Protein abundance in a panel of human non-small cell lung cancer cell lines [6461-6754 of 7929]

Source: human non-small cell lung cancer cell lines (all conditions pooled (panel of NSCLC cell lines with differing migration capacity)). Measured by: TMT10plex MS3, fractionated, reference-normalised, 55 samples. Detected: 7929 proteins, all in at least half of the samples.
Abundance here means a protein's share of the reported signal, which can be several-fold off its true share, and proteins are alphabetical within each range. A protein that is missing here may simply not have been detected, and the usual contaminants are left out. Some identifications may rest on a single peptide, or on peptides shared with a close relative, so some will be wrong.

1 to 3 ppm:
4-aminobutyrate aminotransferase, mitochondrial (ABAT); 1-acylglycerol-3-phosphate O-acyltransferase ABHD5 (ABHD5); Acyl-coenzyme A synthetase ACSM3, mitochondrial (ACSM3); Acylphosphatase-2 (ACYP2); tRNA-specific adenosine deaminase 1 (ADAT1); Zinc finger protein AEBP2 (AEBP2); AFG1-like ATPase (AFG1L); Angiogenic factor with G patch and FHA domains 1 (AGGF1); Protein argonaute-3 (AGO3); Allograft inflammatory factor 1-like (AIF1L); Akirin-2 (AKIRIN2); RAC-gamma serine/threonine-protein kinase (AKT3).
Retinal dehydrogenase 2 (ALDH1A2); Cytosolic 10-formyltetrahydrofolate dehydrogenase (ALDH1L1); Dol-P-Man:Man(5)GlcNAc(2)-PP-Dol alpha-1,3-mannosyltransferase (ALG3); Alpha-ketoglutarate-dependent dioxygenase alkB homolog 7, mitochondrial (ALKBH7); Angiomotin-like protein 1 (AMOTL1); Ankyrin repeat domain-containing protein 11 (ANKRD11); AP-5 complex subunit sigma-1 (AP5S1); Amyloid-beta A4 precursor protein-binding family A member 2 (APBA2); ADP-ribosylation factor-like protein 15 (ARL15); Armadillo repeat-containing X-linked protein 5 (ARMCX5); Armadillo-like helical domain-containing protein 3 (ARMH3); Cysteine protease ATG4A (ATG4A).
Cysteine protease ATG4B (ATG4B); Beta-1,4-galactosyltransferase 1 (B4GALT1); Beta-1,4-galactosyltransferase 7 (B4GALT7); Bublin coiled-coil protein (BBLN); BBSome complex member BBS7 (BBS7); Bcl-2-like protein 15 (BCL2L15); BEN domain-containing protein 3 (BEND3); Bromodomain-containing protein 7 (BRD7); Bone marrow stromal antigen 2 (BST2); Mitotic checkpoint serine/threonine-protein kinase BUB1 (BUB1); Uncharacterized protein C15orf39 (C15orf39); Calcium-dependent secretion activator 2 (CADPS2).
Capping protein, Arp2/3 and myosin-I linker protein 2 (CARMIL2); Coiled-coil domain-containing protein 127 (CCDC127); Coiled-coil domain-containing protein 32 (CCDC32); Centrosomal protein CCDC61 (CCDC61); Cyclin-L1 (CCNL1); Serine-rich coiled-coil domain-containing protein 2 (CCSER2); Tumor necrosis factor receptor superfamily member 5 (CD40); CDC42 small effector protein 2 (CDC42SE2); Cell division cycle-associated protein 2 (CDCA2); CUGBP Elav-like family member 2 (CELF2); Centromere-associated protein E (CENPE); Centromere protein U (CENPU).
Complement factor B (CFB); Choline/ethanolamine kinase (CHKB); Chondroitin sulfate synthase 2 (CHPF); Cyclin-dependent kinases regulatory subunit 1 (CKS1B); Calmegin (CLGN); CAP-Gly domain-containing linker protein 4 (CLIP4); Bis(monoacylglycero)phosphate synthase CLN5 (CLN5); CKLF-like MARVEL transmembrane domain-containing protein 4 (CMTM4); Connector enhancer of kinase suppressor of ras 1 (CNKSR1); Centlein (CNTLN); Centrobin (CNTROB); Collagen alpha-1(VII) chain (COL7A1).
Collagen alpha-1(VIII) chain (COL8A1); Ketimine reductase mu-crystallin (CRYM); Macrophage colony-stimulating factor 1 (CSF1); Alpha-catulin (CTNNAL1); Cathepsin F (CTSF); Ubiquitin carboxyl-terminal hydrolase CYLD (CYLD); Cytochrome P450 1B1 (CYP1B1); Cytochrome P450 4F12 (CYP4F12); Cell cycle regulator of non-homologous end joining (CYREN); Dolichyl-diphosphooligosaccharide--protein glycosyltransferase subunit DAD1 (DAD1); DAZ-associated protein 2 (DAZAP2); Serine/threonine-protein kinase DCLK2 (DCLK2).
ATP-dependent DNA helicase DDX11 (DDX11); Differentially expressed in FDCP 8 homolog (DEF8); DEP domain-containing mTOR-interacting protein (DEPTOR); Dynamin-3 (DNM3); Dedicator of cytokinesis protein 4 (DOCK4); RNA/RNP complex-1-interacting phosphatase (DUSP11); EF-hand calcium-binding domain-containing protein 7 (EFCAB7); Ephrin-B1 (EFNB1); ER membrane protein complex subunit 3 (EMC3); Epidermal growth factor receptor kinase substrate 8-like protein 3 (EPS8L3); ETS domain-containing transcription factor ERF (ERF); Glutamate-rich protein 5 (ERICH5).
Separin (ESPL1); Exonuclease 3'-5' domain-containing protein 2 (EXD2); Oxaloacetate tautomerase FAHD2B, mitochondrial (FAHD2B); Protein FAM185A (FAM185A); Protein FAM222B (FAM222B); Protein FAM234A (FAM234A); Fanconi anemia group A protein (FANCA); FAST kinase domain-containing protein 3, mitochondrial (FASTKD3); F-box/LRR-repeat protein 20 (FBXL20); F-box only protein 28 (FBXO28); IgGFc-binding protein (FCGBP); Filamin A-interacting protein 1-like (FILIP1L).
Forkhead box protein J2 (FOXJ2); Fibronectin type III and SPRY domain-containing protein 1 (FSD1); Follistatin (FST); GDP-fucose protein O-fucosyltransferase 4 (FUT11); Frizzled-7 (FZD7); GRB2-associated-binding protein 2 (GAB2); Glutathione hydrolase 7 (GGT7); Glycine dehydrogenase (decarboxylating), mitochondrial (GLDC); Golgi pH regulator B (GPR89B); Growth factor receptor-bound protein 14 (GRB14); Grainyhead-like protein 1 homolog (GRHL1); Factor VII-activating protease (HABP2).
Host cell factor 2 (HCFC2); Guanosine-3',5'-bis(diphosphate) 3'-pyrophosphohydrolase MESH1 (HDDC3); Headcase protein homolog (HECA); E3 ISG15--protein ligase HERC5 (HERC5); HHIP-like protein 2 (HHIPL2); Protein HIRA (HIRA); High mobility group protein HMGI-C (HMGA2); Homeobox and leucine zipper protein Homez (HOMEZ); Homeodomain-only protein (HOPX); Homologous recombination OB-fold protein (HROB); Putative heat shock protein HSP 90-beta 2 (HSP90AB2P); Interferon gamma receptor 1 (IFNGR1).
Interferon-related developmental regulator 1 (IFRD1); Intraflagellar transport protein 70B (IFT70B); Insulin-like growth factor-binding protein 5 (IGFBP5); Interleukin-18 receptor 1 (IL18R1); Innate immunity activator protein (INAVA); INO80 complex subunit B (INO80B); Protein Jade-1 (JADE1); Histone acetyltransferase KAT5 (KAT5); Kelch repeat and BTB domain-containing protein 11 (KBTBD11); BTB/POZ domain-containing protein KCTD14 (KCTD14); Lysine-specific demethylase 5A (KDM5A); Krueppel-like factor 16 (KLF16).
Kelch domain-containing protein 3 (KLHDC3); Kelch-like protein 13 (KLHL13); Laminin subunit alpha-1 (LAMA1); Ragulator complex protein LAMTOR3 (LAMTOR3); Probable D-lactate dehydrogenase, mitochondrial (LDHD); Galectin-9 (LGALS9); Latent-transforming growth factor beta-binding protein 1 (LTBP1); Leucine zipper putative tumor suppressor 3 (LZTS3); Metastasis-associated in colon cancer protein 1 (MACC1); Mastermind-like protein 2 (MAML2); Endoplasmic reticulum mannosyl-oligosaccharide 1,2-alpha-mannosidase (MAN1B1); MAP7 domain-containing protein 2 (MAP7D2).
Microtubule-associated serine/threonine-protein kinase 4 (MAST4); MAPK regulated corepressor interacting protein 2 (MCRIP2); Mediator of RNA polymerase II transcription subunit 19 (MED19); Mediator of RNA polymerase II transcription subunit 6 (MED6); Myocyte-specific enhancer factor 2A (MEF2A); MHC class I polypeptide-related sequence A (MICA); Mirror-image polydactyly gene 1 protein (MIPOL1); Protein Mis18-alpha (MIS18A); Microphthalmia-associated transcription factor (MITF); Macrophage-stimulating protein receptor (MST1R); ATP synthase F(0) complex subunit a (MT-ATP6); Putative uncharacterized protein MYH16 (MYH16).
NEDD4-binding protein 2 (N4BP2); N-alpha-acetyltransferase 80 (NAA80); SOSS complex subunit B2 (NABP1); NADH dehydrogenase [ubiquinone] 1 beta subcomplex subunit 6 (NDUFB6); Nectin-4 (NECTIN4); Serine/threonine-protein kinase Nek4 (NEK4); Nuclear factor of activated T-cells, cytoplasmic 4 (NFATC4); Protein NipSnap homolog 3A (NIPSNAP3A); Protein NPAT (NPAT); Mitochondrial coenzyme A diphosphatase NUDT8 (NUDT8); 2-oxoglutarate and iron-dependent oxygenase domain-containing protein 2 (OGFOD2); Opioid growth factor receptor-like protein 1 (OGFRL1).
Olfactomedin-like protein 2A (OLFML2A); Oxysterol-binding protein-related protein 7 (OSBPL7); PAS domain-containing serine/threonine-protein kinase (PASK); Protocadherin-7 (PCDH7); Protein piccolo (PCLO); [Pyruvate dehydrogenase (acetyl-transferring)] kinase isozyme 2, mitochondrial (PDK2); CDP-diacylglycerol--glycerol-3-phosphate 3-phosphatidyltransferase, mitochondrial (PGS1); Phagosome assembly factor 1 (PHAF1); PHD finger protein 12 (PHF12); PHD finger protein 20 (PHF20); Phosphatidylinositol 4-kinase type 2-beta (PI4K2B); E3 SUMO-protein ligase PIAS1 (PIAS1).
Protein PIMREG (PIMREG); Phosphatidylinositol 5-phosphate 4-kinase type-2 alpha (PIP4K2A); E3 ubiquitin-protein ligase Praja-2 (PJA2); 1-phosphatidylinositol 4,5-bisphosphate phosphodiesterase delta-3 (PLCD3); Phospholipase D2 (PLD2); Pleckstrin homology domain-containing family G member 2 (PLEKHG2); Patatin-like phospholipase domain-containing protein 4 (PNPLA4); DNA polymerase subunit gamma-2 (POLG2); 5'-AMP-activated protein kinase subunit gamma-2 (PRKAG2); Vitamin K-dependent protein S (PROS1); Pregnancy-specific beta-1-glycoprotein 9 (PSG9); Tyrosine-protein phosphatase non-receptor type 3 (PTPN3).
Receptor-type tyrosine-protein phosphatase mu (PTPRM); PWWP domain-containing protein 2B (PWWP2B); Pyridine nucleotide-disulfide oxidoreductase domain-containing protein 2 (PYROXD2); Glutaminyl-peptide cyclotransferase-like protein (QPCTL); Coiled-coil domain-containing protein R3HCC1L (R3HCC1L); Cell cycle checkpoint protein RAD1 (RAD1); DNA repair and recombination protein RAD54B (RAD54B); UL16-binding protein 6 (RAET1L); Ras GTPase-activating protein 3 (RASA3); RBBP8 N-terminal-like protein (RBBP8NL); Retinoblastoma-like protein 1 (RBL1); ATP-dependent DNA helicase Q4 (RECQL4).
Receptor expression-enhancing protein 6 (REEP6); RELT-like protein 1 (RELL1); RANBP2-like and GRIP domain-containing protein 5/6 (RGPD5); Rho-related BTB domain-containing protein 3 (RHOBTB3); Ras and Rab interactor 3 (RIN3); Ribosomal protein S6 kinase delta-1 (RPS6KC1); RWD domain-containing protein 2B (RWDD2B); Vesicle-trafficking protein SEC22a (SEC22A); Histone-lysine N-methyltransferase SETMAR (SETMAR); SH3KBP1-binding protein 1 (SHKBP1); Protein SHQ1 homolog (SHQ1); E3 ubiquitin-protein ligase SIAH2 (SIAH2).
Paired amphipathic helix protein Sin3b (SIN3B); Ski-like protein (SKIL); S-phase kinase-associated protein 2 (SKP2); Mitochondrial ornithine transporter 1 (SLC25A15); Mitochondrial glutathione transporter SLC25A40 (SLC25A40); Solute carrier family 2, facilitated glucose transporter member 14 (SLC2A14); Zinc transporter ZIP11 (SLC39A11); Slit homolog 3 protein (SLIT3); Cyclic GMP-AMP phosphodiesterase SMPDL3A (SMPDL3A); Single-strand selective monofunctional uracil DNA glycosylase (SMUG1); snRNA-activating protein complex subunit 4 (SNAPC4); Transcription factor SOX-13 (SOX13).
Transcription factor Sp4 (SP4); Mitochondrial inner membrane m-AAA protease component paraplegin (SPG7); Sphingosine kinase 2 (SPHK2); Protein spire homolog 1 (SPIRE1); Signal peptide peptidase-like 2A (SPPL2A); SPRY domain-containing protein 3 (SPRYD3); Spectrin beta chain, erythrocytic (SPTB); Squalene monooxygenase (SQLE); Metalloreductase STEAP4 (STEAP4); Syntaxin-binding protein 6 (STXBP6); Sulfotransferase 2B1 (SULT2B1); Rho GTPase-activating protein SYDE1 (SYDE1).
Syncoilin (SYNC); Synaptotagmin-like protein 4 (SYTL4); KICSTOR complex protein SZT2 (SZT2); TGF-beta-activated kinase 1 and MAP3K7-binding protein 3 (TAB3); Transcription initiation factor TFIID subunit 3 (TAF3); T-box transcription factor T (TBXT); Transcription elongation factor A protein 2 (TCEA2); Putative ATP-dependent RNA helicase TDRD12 (TDRD12); Transcription factor Dp-1 (TFDP1); Trefoil factor 1 (TFF1); Trimethylguanosine synthase (TGS1); Mitochondrial import inner membrane translocase subunit Tim17-A (TIMM17A).
Mitochondrial import inner membrane translocase subunit Tim17-B (TIMM17B); Mitochondrial import inner membrane translocase subunit Tim23B (TIMM23B); Transmembrane and coiled-coil domain-containing protein 4 (TMCO4); Transmembrane protein 209 (TMEM209); Transmembrane protein 65 (TMEM65); Transmembrane and ubiquitin-like domain-containing protein 1 (TMUB1); Torsin-3A (TOR3A); Tropomyosin beta chain (TPM2); Trafficking protein particle complex subunit 2B (TRAPPC2B); Tripartite motif-containing protein 14 (TRIM14); E3 ubiquitin-protein ligase TRIM37 (TRIM37); Hamartin (TSC1).
Tetraspanin-13 (TSPAN13); Tetraspanin-15 (TSPAN15); Tetraspanin-31 (TSPAN31); Tetratricopeptide repeat protein 39A (TTC39A); Titin (TTN); Peroxisomal leader peptide-processing protease (TYSND1); E3 ubiquitin-protein ligase E3D (UBE3D); Serine/threonine-protein kinase ULK1 (ULK1); Serine/threonine-protein kinase ULK3 (ULK3); Protein unc-13 homolog B (UNC13B); Uracil-DNA glycosylase (UNG); Uracil phosphoribosyltransferase homolog (UPRT).
Ubiquitin carboxyl-terminal hydrolase 54 (USP54); Probable U3 small nucleolar RNA-associated protein 11 (UTP11); Vang-like protein 1 (VANGL1); Vacuolar ATPase assembly protein VMA12 (VMA12); Pantetheine hydrolase VNN2 (VNN2); Protein wntless homolog (WLS); DNA repair protein complementing XP-A cells (XPA); DNA repair protein XRCC3 (XRCC3); Carbohydrate deacetylase (YDJC); Endoribonuclease ZC3H12A (ZC3H12A); rRNA N(6)-adenosine-methyltransferase ZCCHC4 (ZCCHC4); Zinc finger E-box-binding homeobox 1 (ZEB1).
Zinc fingers and homeoboxes protein 3 (ZHX3); Zinc finger protein 114 (ZNF114); Zinc finger protein 277 (ZNF277); Zinc finger protein 462 (ZNF462); Zinc finger protein 507 (ZNF507); Zinc finger protein 579 (ZNF579).